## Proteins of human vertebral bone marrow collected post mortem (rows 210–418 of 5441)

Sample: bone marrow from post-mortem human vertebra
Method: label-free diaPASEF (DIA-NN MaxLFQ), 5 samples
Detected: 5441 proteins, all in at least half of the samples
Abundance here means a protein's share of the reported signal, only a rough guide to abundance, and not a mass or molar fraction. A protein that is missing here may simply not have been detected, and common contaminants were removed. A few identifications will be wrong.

RTF2 – Replication termination factor 2 [Q9BY42] | 0.053%
ACTN1 – Alpha-actinin-1 [P12814] | 0.053%
MRPL39 – Large ribosomal subunit protein mL39 [Q9NYK5] | 0.053%
RPS10 – Small ribosomal subunit protein eS10 [P46783] | 0.053%
ATP5F1C – ATP synthase F(1) complex subunit gamma, mitochondrial [P36542] | 0.053%
PNRC1 – Proline-rich nuclear receptor coactivator 1 [Q12796] | 0.053%
METTL15 – 12S rRNA N(4)-cytidine methyltransferase METTL15 [A6NJ78] | 0.052%
LMNA – Prelamin-A/C [P02545] | 0.052%
RPL10A – Large ribosomal subunit protein uL1 [P62906] | 0.052%
MYO1E – Unconventional myosin-Ie [Q12965] | 0.052%
ANXA2 – Annexin A2 [P07355] | 0.051%
UBE2O – (E3-independent) E2 ubiquitin-conjugating enzyme [Q9C0C9] | 0.051%
POR – NADPH--cytochrome P450 reductase [P16435] | 0.051%
OTUB1 – Ubiquitin thioesterase OTUB1 [Q96FW1] | 0.051%
HSPA5 – Endoplasmic reticulum chaperone BiP [P11021] | 0.051%
HLA-DRB1 – HLA class II histocompatibility antigen, DRB1 beta chain [P01911] | 0.051%
COX5A – Cytochrome c oxidase subunit 5A, mitochondrial [P20674] | 0.051%
DIAPH1 – Protein diaphanous homolog 1 [O60610] | 0.051%
ACAA2 – 3-ketoacyl-CoA thiolase, mitochondrial [P42765] | 0.051%
SNX3 – Sorting nexin-3 [O60493] | 0.05%
DHX9 – ATP-dependent RNA helicase A [Q08211] | 0.05%
EIF5A – Eukaryotic translation initiation factor 5A-1 [P63241] | 0.05%
RACK1 – Small ribosomal subunit protein RACK1 [P63244] | 0.05%
PPIA – Peptidyl-prolyl cis-trans isomerase A [P62937] | 0.05%
WDR1 – WD repeat-containing protein 1 [O75083] | 0.05%
ANXA4 – Annexin A4 [P09525] | 0.049%
GSN – Gelsolin [P06396] | 0.049%
CYB5R3 – NADH-cytochrome b5 reductase 3 [P00387] | 0.049%
PRDX1 – Peroxiredoxin-1 [Q06830] | 0.049%
CTSD – Cathepsin D [P07339] | 0.049%
CANX – Calnexin [P27824] | 0.048%
TLN1 – Talin-1 [Q9Y490] | 0.048%
SAMHD1 – Deoxynucleoside triphosphate triphosphohydrolase SAMHD1 [Q9Y3Z3] | 0.048%
MYLK – Myosin light chain kinase, smooth muscle [Q15746] | 0.048%
RPL4 – Large ribosomal subunit protein uL4 [P36578] | 0.048%
NUDCD2 – NudC domain-containing protein 2 [Q8WVJ2] | 0.048%
PABPC1/PABPC3 – Polyadenylate-binding protein 1 [P11940] | 0.048%
SRP14 – Signal recognition particle 14 kDa protein [P37108] | 0.048%
H1-10 – Histone H1.10 [Q92522] | 0.048%
TXN – Thioredoxin [P10599] | 0.047%
LAMP1 – Lysosome-associated membrane glycoprotein 1 [P11279] | 0.047%
RPL18A – Large ribosomal subunit protein eL20 [Q02543] | 0.047%
GSPT1/GSPT2 – Eukaryotic peptide chain release factor GTP-binding subunit ERF3A [P15170] | 0.047%
RPS23 – Small ribosomal subunit protein uS12 [P62266] | 0.047%
PRDX3 – Thioredoxin-dependent peroxide reductase, mitochondrial [P30048] | 0.047%
DDX39A/DDX39B – ATP-dependent RNA helicase DDX39A [O00148] | 0.047%
MCM2 – DNA replication licensing factor MCM2 [P49736] | 0.047%
ANK1 – Ankyrin-1 [P16157] | 0.047%
CA2 – Carbonic anhydrase 2 [P00918] | 0.047%
EIF4A1 – Eukaryotic initiation factor 4A-I [P60842] | 0.047%
MYL6 – Myosin light polypeptide 6 [P60660] | 0.047%
SERPING1 – Plasma protease C1 inhibitor [P05155] | 0.046%
YWHAZ – 14-3-3 protein zeta/delta [P63104] | 0.046%
RETN – Resistin [Q9HD89] | 0.046%
SPINK5 – Serine protease inhibitor Kazal-type 5 [Q9NQ38] | 0.046%, found in 4 of 5
TUBA4A – Tubulin alpha-4A chain [P68366] | 0.046%
MAP2K3 – Dual specificity mitogen-activated protein kinase kinase 3 [P46734] | 0.046%
ACTN4 – Alpha-actinin-4 [O43707] | 0.046%
FCGRT – IgG receptor FcRn large subunit p51 [P55899] | 0.045%
DARS1 – Aspartate--tRNA ligase, cytoplasmic [P14868] | 0.045%
XRCC6 – X-ray repair cross-complementing protein 6 [P12956] | 0.045%
IGHM – Immunoglobulin heavy constant mu [P01871] | 0.045%
TXNDC5 – Thioredoxin domain-containing protein 5 [Q8NBS9] | 0.045%
MCM6 – DNA replication licensing factor MCM6 [Q14566] | 0.045%
MYO1G – Unconventional myosin-Ig [B0I1T2] | 0.045%
RAP1B/RAP1A – Ras-related protein Rap-1b [P61224] | 0.045%
TALDO1 – Transaldolase [P37837] | 0.044%
HPRT1 – Hypoxanthine-guanine phosphoribosyltransferase [P00492] | 0.044%
DDT – D-dopachrome decarboxylase [P30046] | 0.044%
SHMT2 – Serine hydroxymethyltransferase, mitochondrial [P34897] | 0.044%
RPS25 – Small ribosomal subunit protein eS25 [P62851] | 0.043%
ATP5PO – ATP synthase peripheral stalk subunit OSCP, mitochondrial [P48047] | 0.043%
HNRNPC – Heterogeneous nuclear ribonucleoproteins C1/C2 [P07910] | 0.043%
RAB1A/RAB1B – Ras-related protein Rab-1A [P62820] | 0.043%
DECR1 – 2,4-dienoyl-CoA reductase [(3E)-enoyl-CoA-producing], mitochondrial [Q16698] | 0.043%
HADHB – Trifunctional enzyme subunit beta, mitochondrial [P55084] | 0.043%
SHROOM3 – Protein Shroom3 [Q8TF72] | 0.043%
FABP4 – Fatty acid-binding protein, adipocyte [P15090] | 0.043%
PHB2 – Prohibitin-2 [Q99623] | 0.043%
TTC13 – Tetratricopeptide repeat protein 13 [Q8NBP0] | 0.043%, found in 4 of 5
ITGB2 – Integrin beta-2 [P05107] | 0.043%
ZNF324 – Zinc finger protein 324A [O75467] | 0.043%
CYBB – NADPH oxidase 2 [P04839] | 0.042%
KIN – DNA/RNA-binding protein KIN17 [O60870] | 0.042%
TUBAL3/TUBA4A/TUBA8 – Tubulin alpha chain-like 3 [A6NHL2] | 0.042%
SRSF7 – Serine/arginine-rich splicing factor 7 [Q16629] | 0.042%
RTEL1 – Regulator of telomere elongation helicase 1 [Q9NZ71] | 0.042%
PARP8 – Protein mono-ADP-ribosyltransferase PARP8 [Q8N3A8] | 0.042%
ORM1 – Alpha-1-acid glycoprotein 1 [P02763] | 0.042%
RPL3 – Large ribosomal subunit protein uL3 [P39023] | 0.042%
HNRNPK – Heterogeneous nuclear ribonucleoprotein K [P61978] | 0.042%
CS – Citrate synthase, mitochondrial [O75390] | 0.042%
ABCB6 – ATP-binding cassette sub-family B member 6 [Q9NP58] | 0.042%
AP2S1 – AP-2 complex subunit sigma [P53680] | 0.042%
MTG1 – Mitochondrial ribosome-associated GTPase 1 [Q9BT17] | 0.042%
MMP9 – Matrix metalloproteinase-9 [P14780] | 0.041%
COL2A1 – Collagen alpha-1(II) chain [P02458] | 0.041%, found in 4 of 5
SOD2 – Superoxide dismutase [Mn], mitochondrial [P04179] | 0.041%
RPL7A – Large ribosomal subunit protein eL8 [P62424] | 0.041%
VPS13A – Intermembrane lipid transfer protein VPS13A [Q96RL7] | 0.041%
TIMM10 – Mitochondrial import inner membrane translocase subunit Tim10 [P62072] | 0.041%
HMGN2 – Non-histone chromosomal protein HMG-17 [P05204] | 0.041%
HBG2 – Hemoglobin subunit gamma-2 [P69892] | 0.04%
IFIT3 – Interferon-induced protein with tetratricopeptide repeats 3 [O14879] | 0.04%
ANP32B – Acidic leucine-rich nuclear phosphoprotein 32 family member B [Q92688] | 0.04%
VCP – Transitional endoplasmic reticulum ATPase [P55072] | 0.04%
UGP2 – UTP--glucose-1-phosphate uridylyltransferase [Q16851] | 0.04%
FKBP2 – Peptidyl-prolyl cis-trans isomerase FKBP2 [P26885] | 0.04%
RAB27A – Ras-related protein Rab-27A [P51159] | 0.04%
MCM5 – DNA replication licensing factor MCM5 [P33992] | 0.04%
LMAN1 – Protein ERGIC-53 [P49257] | 0.04%
PCBP1 – Poly(rC)-binding protein 1 [Q15365] | 0.04%
ARPC3 – Actin-related protein 2/3 complex subunit 3 [O15145] | 0.04%
A1BG – Alpha-1B-glycoprotein [P04217] | 0.039%
SMC1A – Structural maintenance of chromosomes protein 1A [Q14683] | 0.039%
SPTBN5 – Spectrin beta chain, non-erythrocytic 5 [Q9NRC6] | 0.039%
S100P – Protein S100-P [P25815] | 0.039%
SLC25A3 – Solute carrier family 25 member 3 [Q00325] | 0.039%
ITGB5 – Integrin beta-5 [P18084] | 0.039%
FGG – Fibrinogen gamma chain [P02679] | 0.039%
PRDX5 – Peroxiredoxin-5, mitochondrial [P30044] | 0.039%
AIMP2 – Aminoacyl tRNA synthase complex-interacting multifunctional protein 2 [Q13155] | 0.039%
PRG3 – Proteoglycan 3 [Q9Y2Y8] | 0.039%
APOD – Apolipoprotein D [P05090] | 0.038%
IGHG2 – Immunoglobulin heavy constant gamma 2 [P01859] | 0.038%
PSMA4 – Proteasome subunit alpha type-4 [P25789] | 0.038%
RAB35 – Ras-related protein Rab-35 [Q15286] | 0.038%
YWHAB – 14-3-3 protein beta/alpha [P31946] | 0.038%
RTN3 – Reticulon-3 [O95197] | 0.038%
CFL1 – Cofilin-1 [P23528] | 0.038%
ATIC – Bifunctional purine biosynthesis protein ATIC [P31939] | 0.037%
MCM7 – DNA replication licensing factor MCM7 [P33993] | 0.037%
VPS35 – Vacuolar protein sorting-associated protein 35 [Q96QK1] | 0.037%
LGALS1 – Galectin-1 [P09382] | 0.037%
MCM4 – DNA replication licensing factor MCM4 [P33991] | 0.037%
XIRP1 – Xin actin-binding repeat-containing protein 1 [Q702N8] | 0.037%
FERMT3 – Fermitin family homolog 3 [Q86UX7] | 0.037%
NOL9 – Polynucleotide 5'-hydroxyl-kinase NOL9 [Q5SY16] | 0.037%
SERPINC1 – Antithrombin-III [P01008] | 0.036%
RALY – RNA-binding protein Raly [Q9UKM9] | 0.036%
PHB1 – Prohibitin 1 [P35232] | 0.036%
EPHX1 – Epoxide hydrolase 1 [P07099] | 0.036%
MYO19 – Unconventional myosin-XIX [Q96H55] | 0.036%
TPP1 – Tripeptidyl-peptidase 1 [O14773] | 0.036%
CPNE3 – Copine-3 [O75131] | 0.036%
GSTO1 – Glutathione S-transferase omega-1 [P78417] | 0.036%
GART – Trifunctional purine biosynthetic protein adenosine-3 [P22102] | 0.036%
TMED9 – Transmembrane emp24 domain-containing protein 9 [Q9BVK6] | 0.036%
COX4I1 – Cytochrome c oxidase subunit 4 isoform 1, mitochondrial [P13073] | 0.036%
UQCRC2 – Cytochrome b-c1 complex subunit 2, mitochondrial [P22695] | 0.036%
PSMC4 – 26S proteasome regulatory subunit 6B [P43686] | 0.035%
ATP5PB – ATP synthase peripheral stalk subunit b, mitochondrial [P24539] | 0.035%
ATP6V1A – V-type proton ATPase catalytic subunit A [P38606] | 0.035%
MACROH2A2 – Core histone macro-H2A.2 [Q9P0M6] | 0.035%
SOD1 – Superoxide dismutase [Cu-Zn] [P00441] | 0.035%
GALK1 – Galactokinase [P51570] | 0.035%
STAT3 – Signal transducer and activator of transcription 3 [P40763] | 0.035%
COPA – Coatomer subunit alpha [P53621] | 0.035%
MRPS34 – Small ribosomal subunit protein mS34 [P82930] | 0.035%
UQCRQ – Cytochrome b-c1 complex subunit 8 [O14949] | 0.035%
HSD17B4 – Peroxisomal multifunctional enzyme type 2 [P51659] | 0.035%
AKAP17A – A-kinase anchor protein 17A [Q02040] | 0.035%
NUDT21 – Cleavage and polyadenylation specificity factor subunit 5 [O43809] | 0.035%
AP2A2 – AP-2 complex subunit alpha-2 [O94973] | 0.035%
PTPN6 – Tyrosine-protein phosphatase non-receptor type 6 [P29350] | 0.035%
IQGAP1 – Ras GTPase-activating-like protein IQGAP1 [P46940] | 0.035%
FEN1 – Flap endonuclease 1 [P39748] | 0.035%
G6PD – Glucose-6-phosphate 1-dehydrogenase [P11413] | 0.034%
RPS3A – Small ribosomal subunit protein eS1 [P61247] | 0.034%
DDOST – Dolichyl-diphosphooligosaccharide--protein glycosyltransferase 48 kDa subunit [P39656] | 0.034%
VAT1 – Synaptic vesicle membrane protein VAT-1 homolog [Q99536] | 0.034%
RPS16 – Small ribosomal subunit protein uS9 [P62249] | 0.034%
PSMA6 – Proteasome subunit alpha type-6 [P60900] | 0.034%
VAC14 – Protein VAC14 homolog [Q08AM6] | 0.034%
STEAP3 – Metalloreductase STEAP3 [Q658P3] | 0.034%
CCT7 – T-complex protein 1 subunit eta [Q99832] | 0.034%
PRPF40A – Pre-mRNA-processing factor 40 homolog A [O75400] | 0.033%
RPL36 – Large ribosomal subunit protein eL36 [Q9Y3U8] | 0.033%
VPS4B – Vacuolar protein sorting-associated protein 4B [O75351] | 0.033%
RPL30 – Large ribosomal subunit protein eL30 [P62888] | 0.033%
AHSP – Alpha-hemoglobin-stabilizing protein [Q9NZD4] | 0.033%
HMBS – Porphobilinogen deaminase [P08397] | 0.033%
PRKDC – DNA-dependent protein kinase catalytic subunit [P78527] | 0.033%
LRG1 – Leucine-rich alpha-2-glycoprotein [P02750] | 0.033%
SUCLG1 – Succinate--CoA ligase [ADP/GDP-forming] subunit alpha, mitochondrial [P53597] | 0.033%
THRAP3 – Thyroid hormone receptor-associated protein 3 [Q9Y2W1] | 0.033%
SQOR – Sulfide:quinone oxidoreductase, mitochondrial [Q9Y6N5] | 0.032%
CCT2 – T-complex protein 1 subunit beta [P78371] | 0.032%
CDNF – Cerebral dopamine neurotrophic factor [Q49AH0] | 0.032%
JAKMIP2 – Janus kinase and microtubule-interacting protein 2 [Q96AA8] | 0.032%
AKR1A1 – Aldo-keto reductase family 1 member A1 [P14550] | 0.032%
NSF – Vesicle-fusing ATPase [P46459] | 0.032%
SYNPO2 – Synaptopodin-2 [Q9UMS6] | 0.032%
UQCRC1 – Cytochrome b-c1 complex subunit 1, mitochondrial [P31930] | 0.032%
RPSA – Small ribosomal subunit protein uS2 [P08865] | 0.032%
APOB – Apolipoprotein B-100 [P04114] | 0.032%
CLTC – Clathrin heavy chain 1 [Q00610] | 0.032%
CSNK2B – Casein kinase II subunit beta [P67870] | 0.032%
PAFAH1B1 – Platelet-activating factor acetylhydrolase IB subunit beta [P43034] | 0.032%
PMVK – Phosphomevalonate kinase [Q15126] | 0.032%
SPCS2 – Signal peptidase complex subunit 2 [Q15005] | 0.032%
PCNA – Proliferating cell nuclear antigen [P12004] | 0.032%
DDX3X/DDX3Y – ATP-dependent RNA helicase DDX3X [O00571] | 0.032%
LMAN2 – Vesicular integral-membrane protein VIP36 [Q12907] | 0.032%
FNDC3A – Fibronectin type-III domain-containing protein 3A [Q9Y2H6] | 0.032%
CYFIP1/CYFIP2 – Cytoplasmic FMR1-interacting protein 1 [Q7L576] | 0.031%
APOA1 – Apolipoprotein A-I [P02647] | 0.031%
PARVB – Beta-parvin [Q9HBI1] | 0.031%
ERH – Enhancer of rudimentary homolog [P84090] | 0.031%